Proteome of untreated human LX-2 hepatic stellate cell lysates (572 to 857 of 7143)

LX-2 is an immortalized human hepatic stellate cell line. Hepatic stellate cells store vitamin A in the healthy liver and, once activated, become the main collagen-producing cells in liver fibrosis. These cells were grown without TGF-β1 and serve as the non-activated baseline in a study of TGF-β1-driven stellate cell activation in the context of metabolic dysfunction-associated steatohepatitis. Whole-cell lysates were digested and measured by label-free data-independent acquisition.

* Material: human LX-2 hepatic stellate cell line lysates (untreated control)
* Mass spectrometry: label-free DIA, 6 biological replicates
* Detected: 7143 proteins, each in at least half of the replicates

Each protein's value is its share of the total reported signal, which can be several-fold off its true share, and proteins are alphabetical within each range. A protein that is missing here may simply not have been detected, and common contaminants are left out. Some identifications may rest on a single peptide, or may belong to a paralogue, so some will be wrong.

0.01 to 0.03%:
* ABCF1
* ACAT1
* ACO1
* ACOT9
* ACTBL2
* ACTR3
* ADAM10
* ADAM9
* ADD1
* ADK
* ADRM1
* AHCYL1
* AK1
* AK2
* AKR1A1
* AKR7A2
* ALDH2
* ALYREF
* ANXA11
* AP2B1
* AP2S1
* APEH
* ARCN1
* ARF5
* ARF6
* ARL3
* ARL6IP1
* ARPC1B
* ATIC
* ATP2B1
* ATP2C1
* ATP5F1C
* ATP5F1D
* ATP5MG
* ATP5PO
* BLM
* BOLA2
* BTF3
* BZW1
* C5orf22
* CAST
* CASTOR2
* CBR3
* CD59
* CD63
* CDC37
* CDK1
* CKAP4
* CLTA
* CNBP
* COMT
* COPA
* COPB1
* COPB2
* COX5B
* CRYZ
* CRYZL1
* CSRP1
* CTNND1
* CTSZ
* CYB5B
* CYCS
* CYFIP1
* DAB2
* DAG1
* DAZAP1
* DCTN2
* DDB1
* DDT
* DDX1
* DEK
* DHX9
* DOCK7
* DYNC1I2
* DYNLRB1
* EDF1
* EHD4
* EIF3E
* EIF3G
* EIF3I
* EIF4A3
* EIF5B
* ELAVL1
* ELOB
* ELOVL1
* ENO2
* EPB41L2
* EPRS1
* ERAP1
* ERH
* ERO1A
* ETF1
* ETHE1
* EWSR1
* FAM50A
* FHL2
* FIS1
* FKBP10
* FUBP1
* GAPVD1
* GBE1
* GDI1
* GLOD4
* GLUD1
* GNAI3
* GRN
* GSS
* H1-0
* H1-10
* H1-3
* HADHA
* HADHB
* HARS1
* HDAC2
* HLA-C
* HMGB2
* HNRNPA3
* HNRNPAB
* HNRNPDL
* HNRNPL
* HSD17B10
* IARS1
* ILF2
* ILF3
* IMMT
* IPO7
* IPO9
* IRF2BP1
* ITGA3
* ITGA5
* KIF5B
* KPNA3
* KPNA6
* LANCL1
* LAP3
* LDHAL6B
* LIMS1
* LMAN1
* LPP
* LRPPRC
* LSS
* LTA4H
* MANF
* MAPK3
* MARCHF5
* MAT2B
* MATR3
* MBNL1
* MCM6
* MTA2
* MTPN
* MVP
* MYO9B
* NARS1
* NEDD8
* NHERF1
* NNMT
* NQO1
* NSF
* NUDT21
* OAT
* OLA1
* OXCT1
* PAFAH1B1
* PAFAH1B3
* PAK2
* PALM2AKAP2
* PARP1
* PDAP1
* PDCD6
* PDCD6IP
* PDHB
* PDLIM5
* PEA15
* PFKP
* PGP
* PLS1
* PPA1
* PPM1G
* PPP1CA
* PRAF2
* PRKAR2A
* PSAT1
* PSMA2
* PSMA3
* PSMB3
* PSMB5
* PSMB9
* PSMC1
* PSMC2
* PSMC3
* PSMC4
* PSMC5
* PSMC6
* PSMD3
* PSMD7
* PSMD8
* PTGR1
* PTPN11
* PYCR1
* RAB10
* RAB3B
* RAC2
* RALA
* RBBP4
* RCC2
* RCN1
* RELA
* RFC1
* RFC3
* RHEB
* RPL32
* RPS15
* RRM2
* SAR1A
* SARNP
* SART1
* SBDS
* SCP2
* SEC61A1
* SEC61B
* SERPINB6
* SERPINE1
* SF3B2
* SF3B3
* SFN
* SFXN1
* SFXN3
* SH3BGRL
* SKP1
* SMC1A
* SMC2
* SMC4
* SNRNP70
* SNRPB
* SNRPD1
* SNRPF
* SNX12
* SNX2
* SNX3
* SPTAN1
* SRPK1
* SRRM2
* SRSF1
* SSRP1
* STAT1
* STK10
* STT3A
* STX7
* STXBP2
* SUCLG1
* TAPBP
* TAX1BP3
* TBCB
* TFG
* TIAL1
* TMED9
* TMEM109
* TMEM97
* TNPO1
* TOR1AIP1
* TPP1
* TRAP1
* TRIM28
* TRIP13
* TUBB2B
* TWF1
* TWF2
* U2AF1
* U2AF2
* UAP1
* UBE2D2
* UBE2L3
* UBE2M
* UBQLN1
* UFD1
* UGDH
* UQCRC1
* USP5
* VAPA
* VDAC3
* VPS26A
* WDR31
* WIPF2
* YES1
* ZNF324/ZNF324B